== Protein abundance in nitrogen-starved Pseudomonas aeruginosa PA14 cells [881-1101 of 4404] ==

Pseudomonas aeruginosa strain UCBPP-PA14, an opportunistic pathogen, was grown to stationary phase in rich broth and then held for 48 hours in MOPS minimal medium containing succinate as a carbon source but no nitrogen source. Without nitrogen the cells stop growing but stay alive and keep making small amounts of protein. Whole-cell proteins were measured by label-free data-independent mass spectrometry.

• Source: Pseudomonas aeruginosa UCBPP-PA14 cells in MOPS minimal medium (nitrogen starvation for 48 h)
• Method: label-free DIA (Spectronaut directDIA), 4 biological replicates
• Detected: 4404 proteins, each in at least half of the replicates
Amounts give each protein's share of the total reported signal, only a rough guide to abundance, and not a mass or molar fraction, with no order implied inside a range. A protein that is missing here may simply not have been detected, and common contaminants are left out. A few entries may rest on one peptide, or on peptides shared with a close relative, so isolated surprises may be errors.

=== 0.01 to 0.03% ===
• aceK (Isocitrate dehydrogenase kinase/phosphatase)
• ackA (Acetate kinase)
• acsA (Acetyl-coenzyme A synthetase)
• algB (Two-component response regulator AlgB)
• anr (Transcriptional regulator Anr)
• apeB (Probable M18 family aminopeptidase 2)
• argA (Amino-acid acetyltransferase)
• aruG (Arginine/ornithine succinyltransferase AII subunit)
• atpE (ATP synthase subunit c)
• bkdA2 (2-oxoisovalerate dehydrogenase, beta subunit)
• cafA (Cytoplasmic axial filament protein)
• cas6f (CRISPR-associated endonuclease Cas6/Csy4)
• ccmG (Cytochrome C biogenesis protein CcmG)
• coxB (Cytochrome c oxidase subunit 2)
• cpg2 (Carboxypeptidase G2)
• csy2 (CRISPR-associated protein Csy2)
• cueR (Putative transcriptional regulator)
• cycH (Cytochrome c-type biogenesis protein)
• dapF (Diaminopimelate epimerase)
• dctP (Probable C4-dicarboxylate-binding periplasmic protein)
• ddlA (D-alanine--D-alanine ligase)
• def (Peptide deformylase)
• dhs (Phospho-2-dehydro-3-deoxyheptonate aldolase)
• dppA2 (Di/tripeptide-binding protein 2)
• dppD (Di/tripeptide transport ATP-binding protein DppD)
• fabZ (3-hydroxyacyl-[acyl-carrier-protein] dehydratase FabZ)
• fimX (Uncharacterized protein)
• fliN (Flagellar motor switch protein FliN)
• folP (Dihydropteroate synthase)
• fruR (Catabolite repressor/activator)
• ftsE (Cell division ATP-binding protein FtsE)
• ftsY (Signal recognition particle receptor FtsY)
• fumA (Fumarate hydratase class I)
• glgE (Alpha-1,4-glucan:maltose-1-phosphate maltosyltransferase)
• glmS (Glutamine--fructose-6-phosphate aminotransferase [isomerizing])
• gloA1 (Lactoylglutathione lyase)
• gltD (Glutamate synthase small chain)
• gltK (Putative permease of ABC transporter)
• glyA2 (Serine hydroxymethyltransferase)
• gnyD (Citronelloyl-CoA dehydrogenase, GnyD)
• hepA (RNA polymerase-associated protein RapA)
• hitA (Ferric iron-binding periplasmic protein HitA)
• hldE (Bifunctional protein HldE)
• hom (Homoserine dehydrogenase)
• hslV (ATP-dependent protease subunit HslV)
• htpX (Protease HtpX)
• ihfB (Integration host factor subunit beta)
• ilvH (Acetolactate synthase)
• infA (Translation initiation factor IF-1)
• ispH (4-hydroxy-3-methylbut-2-enyl diphosphate reductase)
• kdsB (3-deoxy-manno-octulosonate cytidylyltransferase)
• kinB (Histidine kinase)
• lasA (Protease LasA)
• lepA (Elongation factor 4)
• lepB (Signal peptidase I)
• leuA (2-isopropylmalate synthase)
• leuD (3-isopropylmalate dehydratase small subunit)
• lldD (L-lactate dehydrogenase)
• ltaA (L-threonine aldolase)
• metY (Homocysteine synthase)
• mexI (Probable RND efflux transporter)
• mltF (Membrane-bound lytic murein transglycosylase F)
• motB (Chemotaxis protein MotB)
• muiA (Putative mucoidy inhibitor A)
• mutT (Putative pyrophosphohydrolase)
• nadC (Quinolinate phosphoribosyltransferase [decarboxylating])
• nagZ (Beta-hexosaminidase)
• nrdA (Ribonucleoside-diphosphate reductase)
• nrdR (Transcriptional repressor NrdR)
• ntrB (Histidine kinase)
• obg (GTPase Obg)
• omlA (Outer membrane protein assembly factor BamE)
• opdO (Putative outer membrane porin)
• opgH (Glucans biosynthesis glucosyltransferase H)
• PA14_00120 (Putative 2-OH-lauroyltransferase)
• PA14_01020 (Type VI secretion system contractile sheath large subunit)
• PA14_01940 (Putative RND efflux membrane fusion protein)
• PA14_01960 (Putative RND efflux membrane fusion protein)
• PA14_02020 (Putative outer membrane porin)
• PA14_04810 (Aldehyde dehydrogenase)
• PA14_05050 (dITP/XTP pyrophosphatase)
• PA14_07250 (Putative isomerase)
• PA14_07355 (CMD domain-containing protein)
• PA14_07660 (UPF0229 protein PA14_07660)
• PA14_09550 (Putative 3-carboxymuconate cyclase)
• PA14_09580 (NMO domain-containing protein)
• PA14_11130 (Putative short chain dehydrogenase)
• PA14_11730 (Possible protein kinase)
• PA14_11740 (PBPb domain-containing protein)
• PA14_12160 (Putative murein transglycosylase)
• PA14_14170 (Putative glutathione S-transferase)
• PA14_14370 (Putative ABC-transporter ATP-binding component)
• PA14_16560 (Putative lipoprotein)
• PA14_16740 (Putative carboxyvinyl-carboxyphosphonate phosphorylmutase)
• PA14_16970 (Putative arsenate reductase, glutaredoxin family)
• PA14_17410 (S-formylglutathione hydrolase)
• PA14_17570 (Putative metallo-beta-lactamase superfamily protein)
• PA14_17580 (XFP_N domain-containing protein)
• PA14_17670 (Putative DNA-binding response regulator, LuxR family)
• PA14_19600 (HopJ type III effector protein)
• PA14_19740 (Putative enoyl CoA-hydratase/isomerase family protein)
• PA14_19830 (DUF1329 domain-containing protein)
• PA14_20700 (Putative glycosyltransferase)
• PA14_21440 (Putative HIT family protein)
• PA14_21710 (Putative acetyltransferase)
• PA14_21830 (DUF1232 domain-containing protein)
• PA14_23420 (Putative zinc-binding dehydrogenase)
• PA14_24330 (Putative export protein)
• PA14_24970 (Probable lipid kinase YegS-like)
• PA14_24980 (MOSC domain-containing protein)
• PA14_25220 (Peptidoglycan-binding protein CsiV)
• PA14_25800 (Putative transcriptional regulator, TetR family)
• PA14_27930 (PilZ domain-containing protein)
• PA14_27940 (Putative two-component response regulator)
• PA14_28960 (3-dmu-9_3-mt domain-containing protein)
• PA14_29710 (PepSY domain-containing protein)
• PA14_30070 (Putative secretion system protein)
• PA14_30820 (Putative methyl-accepting chemotaxis transducer)
• PA14_30830 (Putative two-component response regulator)
• PA14_31030 (Putative cation efflux system protein)
• PA14_31040 (Putative cation efflux system protein)
• PA14_31510 (Putative short-chain dehydrogenase)
• PA14_32950 (Amidohydro_3 domain-containing protein)
• PA14_33130 (Probable cation-transporting P-type ATPase)
• PA14_36190 (Lipoprotein)
• PA14_36450 (NAD-dependent epimerase)
• PA14_36660 (Putative Zn-dependent alcohol dehydrogenase)
• PA14_37690 (Putative sensory box protein)
• PA14_39070 (Peptidase inhibitor I78 family protein)
• PA14_41130 (Putative binding protein component of ABC transporter)
• PA14_41680 (Putative phosphoenolpyruvate synthase regulatory protein)
• PA14_41930 (Putative acetyltransferase)
• PA14_41950 (Putative enoyl-CoA hydratase/isomerase)
• PA14_42010 (Putative glutamine amidotransferase)
• PA14_42140 (Putative transglutaminase-like domain protein)
• PA14_43190 (Probable oxidoreductase)
• PA14_43220 (Putative methyl-accepting chemotaxis transducer)
• PA14_43520 (DUF4892 domain-containing protein)
• PA14_44620 (Nucleoid-associated protein PA14_44620)
• PA14_45930 (EAL domain-containing protein)
• PA14_46240 (Putative mechanosensitive ion channel family protein)
• PA14_49280 (Probable transglycolase)
• PA14_51320 (Putative beta-barrel assembly-enhancing protease)
• PA14_51810 (Probable transcriptional regulatory protein PA14_51810)
• PA14_51840 (Probable cold-shock protein)
• PA14_51980 (Arsenate reductase)
• PA14_52370 (VirJ domain-containing protein)
• PA14_54540 (Tripartite tricarboxylate transporter substrate binding protein)
• PA14_54630 (Probable acyl-CoA dehydrogenase)
• PA14_55200 (Probable amidase)
• PA14_57560 (Cytochrome b)
• PA14_57850 (MlaD domain-containing protein)
• PA14_58090 (YhdP central domain-containing protein)
• PA14_61600 (Renalase)
• PA14_62240 (Pentapeptide repeat-containing protein)
• PA14_65470 (HDOD domain-containing protein)
• PA14_65520 (Molecular chaperone)
• PA14_65570 (Histidine kinase)
• PA14_65590 (ABC_trans_aux domain-containing protein)
• PA14_66140 (N-acetylglucosaminylphosphatidylinositol deacetylase)
• PA14_66190 (Serine/threonine protein kinase)
• PA14_66480 (Putative ATPase nvolved in chromosome partitioning)
• PA14_68250 (Probable two-component response regulator)
• PA14_68480 (Chorismate mutase)
• PA14_68800 (Putative phosphate transport regulator)
• PA14_68955 (Probable FAD-dependent oxidoreductase)
• PA14_69050 (EVE domain-containing protein)
• PA14_70070 (DctA-YdbH domain-containing protein)
• PA14_71450 (Lipoprotein)
• PA14_72400 (Putative N-acetylmuramoyl-L-alanine amidase family protein)
• pdhA (Pyruvate dehydrogenase E1 component subunit alpha)
• pdhB (Putative pyruvate dehydrogenase E1 component, beta subunit)
• pdxH (Pyridoxine/pyridoxamine 5'-phosphate oxidase)
• phaJ1 ((R)-specific enoyl-CoA hydratase)
• phoP (Two-component response regulator PhoP)
• pilB (Type 4 fimbrial biogenesis protein PilB)
• pilG (Type IV pili response regulator PilG)
• pilN (Type 4 fimbrial biogenesis protein PilN)
• pilR (Two-component response regulator PilR)
• pilT (Twitching motility protein PilT)
• plsB (Glycerol-3-phosphate acyltransferase)
• ppiC2 (Peptidyl-prolyl cis-trans isomerase C2)
• ppx (Exopolyphosphatase)
• prfB (Peptide chain release factor 2)
• prfC (Peptide chain release factor 3)
• pta (Phosphate acetyltransferase)
• pvdN (PvdN)
• pvdP (PvdP)
• pyoS3I (Immunity protein S3I structureal protein)
• pyrR (Bifunctional protein PyrR)
• rbfA (Ribosome-binding factor A)
• recA (Protein RecA)
• rph (Ribonuclease PH)
• rpoS (RNA polymerase sigma factor RpoS)
• rsmG (Ribosomal RNA small subunit methyltransferase G)
• rsmH (Ribosomal RNA small subunit methyltransferase H)
• secF (Protein-export membrane protein SecF)
• selA (L-seryl-tRNA(Sec) selenium transferase)
• selD (Selenide, water dikinase)
• spoT (Guanosine-3',5'-bis(diphosphate) 3'-diphosphatase)
• srmB (Putative ATP-dependent RNA helicase)
• tatA (Sec-independent protein translocase protein TatA)
• tolR (Tol-Pal system protein TolR)
• trpC (Indole-3-glycerol phosphate synthase)
• trpE (Anthranilate synthase component 1)
• ubiD (3-octaprenyl-4-hydroxybenzoate carboxy-lyase)
• ubiH (2-octaprenyl-6-methoxyphenyl hydroxylase)
• ubiJ (Ubiquinone biosynthesis accessory factor UbiJ)
• ureG (Urease accessory protein UreG)
• uvrB (UvrABC system protein B)
• wspR (Probable two-component response regulator)
• yaaJ (Putative Na+/alanine symporter)
• yafJ (Putative glutamine amidotransferase)
• ychF (Ribosome-binding ATPase YchF)
• ydhD (Glutaredoxin)
• yhjG (Putative exported protein)
• yicC (Putative alpha helix protein)
• yjeF (Bifunctional NAD(P)H-hydrate repair enzyme)
• yliI (Putative dehydrogenase)
• yncB (Putative NADP-dependent oxidoreductase)
• ywnB (NAD(P)-bd_dom domain-containing protein)